# Kirrel3 – Kirre like nephrin family adhesion molecule 3, Rattus norvegicus [A0A0G2K5L4]

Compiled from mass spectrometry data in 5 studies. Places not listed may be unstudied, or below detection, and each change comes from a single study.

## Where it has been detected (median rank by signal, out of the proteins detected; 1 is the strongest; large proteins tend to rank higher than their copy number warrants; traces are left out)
• hippocampus | no. 3000 of 8000 (3 studies, 2800 to 5000)
• nucleus accumbens | no. 2400 of 4600 (1 study)

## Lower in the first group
• thapsigargin 200 nM (4 h) vs untreated, in rat INS-1E insulinoma cells: 2× (n=2)
• thapsigargin 200 nM (16 h) vs untreated, in rat INS-1E insulinoma cells: 3.1× (n=2)
• thapsigargin 200 nM (24 h) vs untreated, in rat INS-1E insulinoma cells: 2.9× (n=2)